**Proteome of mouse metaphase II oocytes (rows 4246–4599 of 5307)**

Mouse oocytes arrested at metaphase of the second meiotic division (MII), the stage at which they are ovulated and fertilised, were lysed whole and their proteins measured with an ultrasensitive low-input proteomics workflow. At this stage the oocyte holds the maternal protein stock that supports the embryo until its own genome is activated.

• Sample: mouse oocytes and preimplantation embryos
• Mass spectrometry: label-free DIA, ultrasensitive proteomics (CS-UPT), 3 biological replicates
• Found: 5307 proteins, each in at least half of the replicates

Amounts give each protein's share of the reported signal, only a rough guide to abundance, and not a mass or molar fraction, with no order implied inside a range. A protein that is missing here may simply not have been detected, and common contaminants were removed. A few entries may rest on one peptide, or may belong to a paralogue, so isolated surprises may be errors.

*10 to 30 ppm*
• Acaca (Acetyl-CoA carboxylase 1) [Q5SWU9]
• Acap2 (Arf-GAP with coiled-coil, ANK repeat and PH domain-containing protein 2) [Q6ZQK5]
• Acox1 (Peroxisomal acyl-coenzyme A oxidase 1) [Q9R0H0]
• Acp5 (Tartrate-resistant acid phosphatase type 5) [Q05117]
• Actr1b (Beta-centractin) [Q8R5C5]
• Actr8 (Actin-related protein 8) [Q8R2S9]
• Adnp (Activity-dependent neuroprotector homeobox protein) [Q9Z103]
• Agfg2 (Arf-GAP domain and FG repeat-containing protein 2) [Q80WC7]
• Alyref (THO complex subunit 4) [O08583]
• Amt (Aminomethyltransferase, mitochondrial) [Q8CFA2]
• Ankzf1 (tRNA endonuclease ANKZF1) [Q80UU1]
• Arhgef10l (Rho guanine nucleotide exchange factor 10-like protein) [A2AWP8]
• Arl6 (ADP-ribosylation factor-like protein 6) [O88848]
• Arln (Sarcoplasmic/endoplasmic reticulum calcium ATPase regulator ARLN) [Q99M08]
• Asf1a (Histone chaperone ASF1A) [Q9CQE6]
• Atg101 (Autophagy-related protein 101) [Q9D8Z6]
• Atxn3 (Ataxin-3) [Q9CVD2]
• Axl (Tyrosine-protein kinase receptor UFO) [Q00993]
• Bag4 (BAG family molecular chaperone regulator 4) [Q8CI61]
• Bag5 (BAG family molecular chaperone regulator 5) [Q8CI32]
• Baiap2 (BAR/IMD domain-containing adapter protein 2) [Q8BKX1]
• Banf1 (Barrier-to-autointegration factor) [O54962]
• Baz1a (Bromodomain adjacent to zinc finger domain protein 1A) [O88379]
• Bckdk (Branched-chain alpha-ketoacid dehydrogenase kinase) [O55028]
• Bloc1s1 (Biogenesis of lysosome-related organelles complex 1 subunit 1) [O55102]
• Brd4 (Bromodomain-containing protein 4) [Q9ESU6]
• Brk1 (Protein BRICK1) [Q91VR8]
• Btbd9 (BTB/POZ domain-containing protein 9) [Q8C726]
• C2cd3 (C2 domain-containing protein 3) [Q52KB6]
• Cd82 (CD82 antigen) [P40237]
• Cdh3 (Cadherin-3) [P10287]
• Cdr2 (Cerebellar degeneration-related protein 2) [P97817]
• Chaf1a (Chromatin assembly factor 1 subunit A) [Q9QWF0]
• Chmp6 (Charged multivesicular body protein 6) [P0C0A3]
• Chtf18 (Chromosome transmission fidelity protein 18 homolog) [Q8BIW9]
• Ciao2a (Cytosolic iron-sulfur assembly component 2A) [Q9DCL2]
• Ciao3 (Cytosolic iron-sulfur assembly component 3) [Q7TMW6]
• Cmas (N-acylneuraminate cytidylyltransferase) [Q99KK2]
• Coa6 (Cytochrome c oxidase assembly factor 6 homolog) [Q8BGD8]
• Commd10 (COMM domain-containing protein 10) [Q8JZY2]
• Cstf2t (Cleavage stimulation factor subunit 2 tau variant) [Q8C7E9]
• Ctr9 (RNA polymerase-associated protein CTR9 homolog) [Q62018]
• Ctsa (Lysosomal protective protein) [P16675]
• Cyp20a1 (Cytochrome P450 20A1) [Q8BKE6]
• D7Ertd443e ((E2-independent) E3 ubiquitin-conjugating enzyme FATS) [D2J0Y4]
• Dap3 (Small ribosomal subunit protein mS29) [Q9ER88]
• Ddx28 (Probable ATP-dependent RNA helicase DDX28) [Q9CWT6]
• Ddx41 (Probable ATP-dependent RNA helicase DDX41) [Q91VN6]
• Ddx51 (ATP-dependent RNA helicase DDX51) [Q6P9R1]
• Dedd (Death effector domain-containing protein) [Q9Z1L3]
• Dgkd (Diacylglycerol kinase delta) [E9PUQ8]
• Dis3 (Exosome complex exonuclease RRP44) [Q9CSH3]
• Dmac1 (Distal membrane-arm assembly complex protein 1) [Q9CQ00]
• Dna2 (DNA replication ATP-dependent helicase/nuclease DNA2) [Q6ZQJ5]
• Dnajb2 (DnaJ homolog subfamily B member 2) [Q9QYI5]
• Dnm3 (Dynamin-3) [Q8BZ98]
• Dynlt1 (Dynein light chain Tctex-type 1) [P51807]
• Emb (Embigin) [P21995]
• Emc1 (ER membrane protein complex subunit 1) [Q8C7X2]
• Emc3 (ER membrane protein complex subunit 3) [Q99KI3]
• Ep400 (E1A-binding protein p400) [Q8CHI8]
• Epn1 (Epsin-1) [Q80VP1]
• Epn2 (Epsin-2) [Q8CHU3]
• Ergic1 (Endoplasmic reticulum-Golgi intermediate compartment protein 1) [Q9DC16]
• Exd2 (Exonuclease 3'-5' domain-containing protein 2) [Q8VEG4]
• Fam185a (Protein FAM185A) [Q7TPD2]
• Fam32a (Protein FAM32A) [Q9CR80]
• Fbxl19 (F-box/LRR-repeat protein 19) [Q6PB97]
• Fbxl20 (F-box/LRR-repeat protein 20) [Q9CZV8]
• Fbxo33 (F-box only protein 33) [Q8VE08]
• Fbxo43 (F-box only protein 43) [Q8CDI2]
• Fech (Ferrochelatase, mitochondrial) [P22315]
• Fem1b (Protein fem-1 homolog B) [Q9Z2G0]
• Fhit (Bis(5'-adenosyl)-triphosphatase) [O89106]
• Foxj3 (Forkhead box protein J3) [Q8BUR3]
• Foxo3 (Forkhead box protein O3) [Q9WVH4]
• Gaa (Lysosomal alpha-glucosidase) [P70699]
• Gemin6 (Gem-associated protein 6) [Q9CX53]
• Ghdc (GH3 domain-containing protein) [Q99J23]
• Glyr1 (Cytokine-like nuclear factor N-PAC) [Q922P9]
• Gna13 (Guanine nucleotide-binding protein subunit alpha-13) [P27601]
• Grb10 (Growth factor receptor-bound protein 10) [Q60760]
• Gsn (Gelsolin) [P13020]
• Gtf2f2 (General transcription factor IIF subunit 2) [Q8R0A0]
• Gtsf1 (Gametocyte-specific factor 1) [Q9DAN6]
• Il10rb (Interleukin-10 receptor subunit beta) [Q61190]
• Il6st (Interleukin-6 receptor subunit beta) [Q00560]
• Ing3 (Inhibitor of growth protein 3) [Q8VEK6]
• Ipo11 (Importin-11) [Q8K2V6]
• Itpr2 (Inositol 1,4,5-trisphosphate-gated calcium channel ITPR2) [Q9Z329]
• Kcnh3 (Voltage-gated inwardly rectifying potassium channel KCNH3) [Q9WVJ0]
• Kdm4a (Lysine-specific demethylase 4A) [Q8BW72]
• Keap1 (Kelch-like ECH-associated protein 1) [Q9Z2X8]
• Kif22 (Kinesin-like protein KIF22) [Q3V300]
• Kifc3 (Kinesin-like protein KIFC3) [O35231]
• Lamp2 (Lysosome-associated membrane glycoprotein 2) [P17047]
• Lasp1 (LIM and SH3 domain protein 1) [Q61792]
• Lgals3 (Galectin-3) [P16110]
• Limd1 (LIM domain-containing protein 1) [Q9QXD8]
• Limk1 (LIM domain kinase 1) [P53668]
• Lmf1 (Lipase maturation factor 1) [Q3U3R4]
• Lnpep (Leucyl-cystinyl aminopeptidase) [Q8C129]
• Lpcat3 (Lysophospholipid acyltransferase 5) [Q91V01]
• Lss (Lanosterol synthase) [Q8BLN5]
• Maoa (Amine oxidase [flavin-containing] A) [Q64133]
• Mapk14 (Mitogen-activated protein kinase 14) [P47811]
• Mapre3 (Microtubule-associated protein RP/EB family member 3) [Q6PER3]
• Marchf7 (E3 ubiquitin-protein ligase MARCHF7) [Q9WV66]
• Marf1 (Meiosis regulator and mRNA stability factor 1) [Q8BJ34]
• Maz (Myc-associated zinc finger protein) [P56671]
• Mbl2 (Mannose-binding protein C) [P41317]
• Meaf6 (Chromatin modification-related protein MEAF6) [Q2VPQ9]
• Mettl13 (eEF1A lysine and N-terminal methyltransferase) [Q91YR5]
• Mettl3 (N(6)-adenosine-methyltransferase catalytic subunit METTL3) [Q8C3P7]
• Mettl6 (tRNA N(3)-cytidine methyltransferase METTL6) [Q8BVH9]
• Mfap2 (Microfibrillar-associated protein 2) [P55002]
• Mllt3 (Protein AF-9) [A2AM29]
• Mmp15 (Matrix metalloproteinase-15) [O54732]
• Mms22l (Protein MMS22-like) [B1AUR6]
• Morf4l1 (Mortality factor 4-like protein 1) [P60762]
• Mov10 (Putative helicase MOV-10) [P23249]
• Mpp1 (55 kDa erythrocyte membrane protein) [P70290]
• Mrpl17 (Large ribosomal subunit protein bL17m) [Q9D8P4]
• Mrpl2 (Large ribosomal subunit protein uL2m) [Q9D773]
• Mrpl40 (Large ribosomal subunit protein mL40) [Q9Z2Q5]
• Mrpl50 (Large ribosomal subunit protein mL50) [Q8VDT9]
• Mrpl57 (Large ribosomal subunit protein mL63) [Q9CQF8]
• Mrpl9 (Large ribosomal subunit protein bL9m) [Q99N94]
• Mrps24 (Small ribosomal subunit protein uS3m) [Q9CQV5]
• Mrto4 (mRNA turnover protein 4 homolog) [Q9D0I8]
• Mtch2 (Mitochondrial carrier homolog 2) [Q791V5]
• Mvb12a (Multivesicular body subunit 12A) [Q78HU3]
• Nbn (Nibrin) [Q9R207]
• Ncapd2 (Condensin complex subunit 1) [Q8K2Z4]
• Ncbp1 (Nuclear cap-binding protein subunit 1) [Q3UYV9]
• Ndufab1 (Acyl carrier protein, mitochondrial) [Q9CR21]
• Nelfa (Negative elongation factor A) [Q8BG30]
• Nfyc (Nuclear transcription factor Y subunit gamma) [P70353]
• Nit1 (Deaminated glutathione amidase) [Q8VDK1]
• Nkiras1 (NF-kappa-B inhibitor-interacting Ras-like protein 1) [Q8CEC5]
• Npl (N-acetylneuraminate lyase) [Q9DCJ9]
• Nqo2 (Ribosyldihydronicotinamide dehydrogenase [quinone]) [Q9JI75]
• Nt5c3a (Cytosolic 5'-nucleotidase 3A) [Q9D020]
• Nt5dc1 (5'-nucleotidase domain-containing protein 1) [Q8C5P5]
• Pde1b (Dual specificity calcium/calmodulin-dependent 3',5'-cyclic nucleotide phosphodiesterase 1B) [Q01065]
• Pds5a (Sister chromatid cohesion protein PDS5 homolog A) [Q6A026]
• Pik3cb (Phosphatidylinositol 4,5-bisphosphate 3-kinase catalytic subunit beta isoform) [Q8BTI9]
• Pinx1 (PIN2/TERF1-interacting telomerase inhibitor 1) [Q9CZX5]
• Pip5k1c (Phosphatidylinositol 4-phosphate 5-kinase type-1 gamma) [O70161]
• Pkp4 (Plakophilin-4) [Q68FH0]
• Plin2 (Perilipin-2) [P43883]
• Pnkp (Bifunctional polynucleotide phosphatase/kinase) [Q9JLV6]
• Polr1a (DNA-directed RNA polymerase I subunit RPA1) [O35134]
• Polr2e (DNA-directed RNA polymerases I, II, and III subunit RPABC1) [Q80UW8]
• Pom121 (Nuclear envelope pore membrane protein POM 121) [Q8K3Z9]
• Ppan (Suppressor of SWI4 1 homolog) [Q91YU8]
• Ppfia3 (Liprin-alpha-3) [P60469]
• Ppp1r2 (Protein phosphatase inhibitor 2) [Q9DCL8]
• Ppp3ca (Protein phosphatase 3 catalytic subunit alpha) [P63328]
• Ppp4r3a (Serine/threonine-protein phosphatase 4 regulatory subunit 3A) [Q6P2K6]
• Ppp6r2 (Serine/threonine-protein phosphatase 6 regulatory subunit 2) [Q8R3Q2]
• Prep (Prolyl endopeptidase) [Q9QUR6]
• Prickle1 (Prickle-like protein 1) [Q3U5C7]
• Prkab1 (5'-AMP-activated protein kinase subunit beta-1) [Q9R078]
• Prkca (Protein kinase C alpha type) [P20444]
• Prpf18 (Pre-mRNA-splicing factor 18) [Q8BM39]
• Prpf38a (Pre-mRNA-splicing factor 38A) [Q4FK66]
• Prpf4 (U4/U6 small nuclear ribonucleoprotein Prp4) [Q9DAW6]
• Psmg3 (Proteasome assembly chaperone 3) [Q9CZH3]
• Ptdss1 (Phosphatidylserine synthase 1) [Q99LH2]
• Ptpn12 (Tyrosine-protein phosphatase non-receptor type 12) [P35831]
• Purb (Transcriptional regulator protein Pur-beta) [O35295]
• Pusl1 (tRNA pseudouridine synthase-like 1) [A2ADA5]
• Q8BGC1 (UPF0489 protein C5orf22 homolog)
• Q9CYI0 (Protein Njmu-R1)
• R3hdm2 (R3H domain-containing protein 2) [Q80TM6]
• R3hdm4 (R3H domain-containing protein 4) [Q4VBF2]
• Rad21 (Double-strand-break repair protein rad21 homolog) [Q61550]
• Rad51d (DNA repair protein RAD51 homolog 4) [O55230]
• Ralb (Ras-related protein Ral-B) [Q9JIW9]
• Rcan3 (Calcipressin-3) [Q9JKK0]
• Rcor1 (REST corepressor 1) [Q8CFE3]
• Rfx1 (MHC class II regulatory factor RFX1) [P48377]
• Rfxap (Regulatory factor X-associated protein) [Q8VCG9]
• Rnaseh2b (Ribonuclease H2 subunit B) [Q80ZV0]
• Rpia (Ribose-5-phosphate isomerase) [P47968]
• Rusf1 (RUS family member 1) [Q91W34]
• Sde2 (Splicing regulator SDE2) [Q8K1J5]
• Sdf4 (45 kDa calcium-binding protein) [Q61112]
• Sdhaf2 (Succinate dehydrogenase assembly factor 2, mitochondrial) [Q8C6I2]
• Sft2d3 (Vesicle transport protein SFT2C) [Q9CSV6]
• Shmt1 (Serine hydroxymethyltransferase, cytosolic) [P50431]
• Slc26a6 (Solute carrier family 26 member 6) [Q8CIW6]
• Slc38a9 (Neutral amino acid transporter 9) [Q8BGD6]
• Smc3 (Structural maintenance of chromosomes protein 3) [Q9CW03]
• Snu13 (NHP2-like protein 1) [Q9D0T1]
• Spint1 (Kunitz-type protease inhibitor 1) [Q9R097]
• Spryd4 (SPRY domain-containing protein 4) [Q91WK1]
• Sqstm1 (Sequestosome-1) [Q64337]
• Stard10 (START domain-containing protein 10) [Q9JMD3]
• Stau2 (Double-stranded RNA-binding protein Staufen homolog 2) [Q8CJ67]
• Sts (Steryl-sulfatase) [P50427]
• Susd3 (Sushi domain-containing protein 3) [Q9D176]
• Syne2 (Nesprin-2) [Q6ZWQ0]
• Tbc1d20 (TBC1 domain family member 20) [Q9D9I4]
• Tbc1d8 (TBC1 domain family member 8) [Q9Z1A9]
• Tbk1 (Serine/threonine-protein kinase TBK1) [Q9WUN2]
• Tbl2 (Transducin beta-like protein 2) [Q9R099]
• Tenm1 (Teneurin-1) [Q9WTS4]
• Tep1 (Telomerase protein component 1) [P97499]
• Tgoln1/Tgoln2 (Trans-Golgi network integral membrane protein 1) [Q62313]
• Timm21 (Mitochondrial import inner membrane translocase subunit Tim21) [Q8CCM6]
• Tjp2 (Tight junction protein 2) [Q9Z0U1]
• Tmem131 (Transmembrane protein 131) [O70472]
• Tmem175 (Endosomal/lysosomal proton channel TMEM175) [Q9CXY1]
• Tmem214 (Transmembrane protein 214) [Q8BM55]
• Tmem9b (Transmembrane protein 9B) [Q9JJR8]
• Tnks (Poly [ADP-ribose] polymerase tankyrase-1) [Q6PFX9]
• Tom1 (Target of Myb1 membrane trafficking protein) [O88746]
• Trir (Telomerase RNA component interacting RNase) [Q9D735]
• Tubgcp2 (Gamma-tubulin complex component 2) [Q921G8]
• Uba5 (Ubiquitin-like modifier-activating enzyme 5) [Q8VE47]
• Uck2 (Uridine-cytidine kinase 2) [Q99PM9]
• Unc50 (Protein unc-50 homolog) [Q9CQ61]
• Usp20 (Ubiquitin carboxyl-terminal hydrolase 20) [Q8C6M1]
• Usp38 (Ubiquitin carboxyl-terminal hydrolase 38) [Q8BW70]
• Vps36 (Vacuolar protein-sorting-associated protein 36) [Q91XD6]
• Vps9d1 (VPS9 domain-containing protein 1) [Q8C190]
• Wdr73 (Integrator complex assembly factor WDR73) [Q9CWR1]
• Yif1a (Protein YIF1A) [Q91XB7]
• Zcchc10 (Zinc finger CCHC domain-containing protein 10) [Q9CX48]
• Zdhhc13 (Palmitoyltransferase ZDHHC13) [Q9CWU2]
• Zfand2b (AN1-type zinc finger protein 2B) [Q91X58]
• Zfp36l2 (mRNA decay activator protein ZFP36L2) [P23949]
• Znf143 (Zinc finger protein 143) [O70230]
• Znf385a (Zinc finger protein 385A) [Q8VD12]
• Znf593 (Zinc finger protein 593) [Q9DB42]
• Znf750 (Zinc finger protein 750) [Q8BH05]
• Zswim1 (Zinc finger SWIM domain-containing protein 1) [Q9CWV7]

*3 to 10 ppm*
• Anp32e (Acidic leucine-rich nuclear phosphoprotein 32 family member E) [P97822]
• Anxa11 (Annexin A11) [P97384]
• Arfgef3 (Brefeldin A-inhibited guanine nucleotide-exchange protein 3) [Q3UGY8]
• Arid1a (AT-rich interactive domain-containing protein 1A) [A2BH40]
• Arl14ep (ARL14 effector protein) [Q8BIX3]
• Asns (Asparagine synthetase [glutamine-hydrolyzing]) [Q61024]
• Bcas2 (Pre-mRNA-splicing factor SPF27) [Q9D287]
• Bcas3 (BCAS3 microtubule associated cell migration factor) [Q8CCN5]
• Bphl (Serine hydrolase BPHL) [Q8R164]
• Cadm1 (Cell adhesion molecule 1) [Q8R5M8]
• Ccna2 (Cyclin-A2) [P51943]
• Cdc23 (Cell division cycle protein 23 homolog) [Q8BGZ4]
• Cdc27 (Cell division cycle protein 27 homolog) [A2A6Q5]
• Cep170 (Centrosomal protein of 170 kDa) [Q6A065]
• Ckap4 (Cytoskeleton-associated protein 4) [Q8BMK4]
• Cmc4 (Cx9C motif-containing protein 4) [Q61908]
• Dffa (DNA fragmentation factor subunit alpha) [O54786]
• Dhx8 (ATP-dependent RNA helicase DHX8) [A2A4P0]
• Dido1 (Death-inducer obliterator 1) [Q8C9B9]
• Dis3l2 (DIS3-like exonuclease 2) [Q8CI75]
• Disc1 (Disrupted in schizophrenia 1 homolog) [Q811T9]
• Dmxl2 (DmX-like protein 2) [Q8BPN8]
• Dync1li2 (Cytoplasmic dynein 1 light intermediate chain 2) [Q6PDL0]
• Eci2 (Enoyl-CoA delta isomerase 2) [Q9WUR2]
• Ehbp1 (EH domain-binding protein 1) [Q69ZW3]
• Eif1ad (Probable RNA-binding protein EIF1AD) [Q3THJ3]
• Eif4e2 (Eukaryotic translation initiation factor 4E type 2) [Q8BMB3]
• Endod1 (Endonuclease domain-containing 1 protein) [Q8C522]
• Ercc6l (DNA excision repair protein ERCC-6-like) [Q8BHK9]
• Exoc3 (Exocyst complex component 3) [Q6KAR6]
• Exosc1 (Exosome complex component CSL4) [Q9DAA6]
• Faap100 (Fanconi anemia core complex-associated protein 100) [A2ACJ2]
• Ftsj3 (pre-rRNA 2'-O-ribose RNA methyltransferase FTSJ3) [Q9DBE9]
• Gins4 (DNA replication complex GINS protein SLD5) [Q99LZ3]
• Gnptg (N-acetylglucosamine-1-phosphotransferase subunit gamma) [Q6S5C2]
• Got2 (Aspartate aminotransferase, mitochondrial) [P05202]
• Gpat3 (Glycerol-3-phosphate acyltransferase 3) [Q8C0N2]
• Gpr89 (Golgi pH regulator) [Q8BS95]
• Gprc5c (G-protein coupled receptor family C group 5 member C) [Q8K3J9]
• H2az1/H2az2 (Histone H2A.Z) [P0C0S6]
• Heatr3 (HEAT repeat-containing protein 3) [Q8BQM4]
• Hypk (Huntingtin-interacting protein K) [Q9CR41]
• Itgb3 (Integrin beta-3) [O54890]
• Jtb (Protein JTB) [O88824]
• Kif3b (Kinesin-like protein KIF3B) [Q61771]
• Lactb2 (Endoribonuclease LACTB2) [Q99KR3]
• Map1s (Microtubule-associated protein 1S) [Q8C052]
• Marcks (Myristoylated alanine-rich C-kinase substrate) [P26645]
• Mcur1 (Mitochondrial calcium uniporter regulator 1) [Q9CXD6]
• Memo1 (Protein MEMO1) [Q91VH6]
• Mitd1 (MIT domain-containing protein 1) [Q8VDV8]
• Mlst8 (Target of rapamycin complex subunit LST8) [Q9DCJ1]
• Mocs2 (Molybdopterin synthase catalytic subunit) [Q9Z223]
• Mrfap1 (MORF4 family-associated protein 1) [Q9CQL7]
• Mrpl23 (Large ribosomal subunit protein uL23m) [O35972]
• Msto1 (Protein misato homolog 1) [Q2YDW2]
• Mta2 (Metastasis-associated protein MTA2) [Q9R190]
• Mtfr1 (Mitochondrial fission regulator 1) [Q99MB2]
• Mzt2 (Mitotic-spindle organizing protein 2) [Q9CQ25]
• Nat9 (Alpha/beta-tubulin-N-acetyltransferase 9) [Q3UG98]
• Nedd4 (E3 ubiquitin-protein ligase NEDD4) [P46935]
• Nom1 (Nucleolar MIF4G domain-containing protein 1) [Q3UFM5]
• Nop2 (28S rRNA (cytosine-C(5))-methyltransferase) [Q922K7]
• Nthl1 (Endonuclease III-like protein 1) [O35980]
• Nudt2 (Bis(5'-nucleosyl)-tetraphosphatase [asymmetrical]) [P56380]
• Orc4 (Origin recognition complex subunit 4) [O88708]
• Pdcd4 (Programmed cell death protein 4) [Q61823]
• Pdcl3 (Phosducin-like protein 3) [Q8BVF2]
• Pgap1 (GPI inositol-deacylase) [Q3UUQ7]
• Plcg1 (1-phosphatidylinositol 4,5-bisphosphate phosphodiesterase gamma-1) [Q62077]
• Plek (Pleckstrin) [Q9JHK5]
• Polr2i (DNA-directed RNA polymerase II subunit RPB9) [P60898]
• Ppp1r9b (Neurabin-2) [Q6R891]
• Ppp2r5e (Serine/threonine-protein phosphatase 2A 56 kDa regulatory subunit epsilon isoform) [Q61151]
• Ptprf (Receptor-type tyrosine-protein phosphatase F) [A2A8L5]
• Q8VE95 (UPF0598 protein C8orf82 homolog)
• Rab11fip1 (Rab11 family-interacting protein 1) [Q9D620]
• Rabgef1 (Rab5 GDP/GTP exchange factor) [Q9JM13]
• Rdh13 (Retinol dehydrogenase 13) [Q8CEE7]
• Rest (RE1-silencing transcription factor) [Q8VIG1]
• Riok3 (Serine/threonine-protein kinase RIO3) [Q9DBU3]
• Rogdi (Protein rogdi homolog) [Q3TDK6]
• Rpl22l1 (Ribosomal protein eL22-like 1) [Q9D7S7]
• Rprd1b (Regulation of nuclear pre-mRNA domain-containing protein 1B) [Q9CSU0]
• Rrn3 (RNA polymerase I-specific transcription initiation factor RRN3) [B2RS91]
• Saal1 (Protein SAAL1) [Q9D2C2]
• Sdr39u1 (Epimerase family protein SDR39U1) [Q5M8N4]
• Sec14l2 (SEC14-like protein 2) [Q99J08]
• Serpine2 (Glia-derived nexin) [Q07235]
• Shc1 (SHC-transforming protein 1) [P98083]
• Shq1 (Protein SHQ1 homolog) [Q7TMX5]
• Skp2 (S-phase kinase-associated protein 2) [Q9Z0Z3]
• Slc18a2 (Synaptic vesicular amine transporter) [Q8BRU6]
• Slc25a19 (Mitochondrial thiamine pyrophosphate carrier) [Q9DAM5]
• Slc38a7 (Sodium-coupled neutral amino acid transporter 7) [Q8BWH0]
• Slc7a1 (High affinity cationic amino acid transporter 1) [Q09143]
• Slc7a6 (Y+L amino acid transporter 2) [Q8BGK6]
• Smc5 (Structural maintenance of chromosomes protein 5) [Q8CG46]
• Spg21 (Maspardin) [Q9CQC8]
• Srd5a3 (Polyprenal reductase) [Q9WUP4]
• Tbce (Tubulin-specific chaperone E) [Q8CIV8]
• Tmcc2 (Transmembrane and coiled-coil domains protein 2) [Q80W04]
• Tmem184c (Transmembrane protein 184C) [Q3TPR7]
• Tmod2 (Tropomodulin-2) [Q9JKK7]
• Tomm20 (Mitochondrial import receptor subunit TOM20 homolog) [Q9DCC8]
• Trabd (TraB domain-containing protein) [Q99JY4]
• Trim24 (Transcription intermediary factor 1-alpha) [Q64127]
• Trim25 (E3 ubiquitin/ISG15 ligase TRIM25) [Q61510]
• Txnrd2 (Thioredoxin reductase 2, mitochondrial) [Q9JLT4]
• Ube2q1 (Ubiquitin-conjugating enzyme E2 Q1) [Q7TSS2]
• Utp20 (Small subunit processome component 20 homolog) [Q5XG71]
• Vkorc1l1 (Vitamin K epoxide reductase complex subunit 1-like protein 1) [Q6TEK5]
• Xpnpep1 (Xaa-Pro aminopeptidase 1) [Q6P1B1]
• Yipf3 (Protein YIPF3) [Q3UDR8]
• Zc3h8 (Zinc finger CCCH domain-containing protein 8) [Q9JJ48]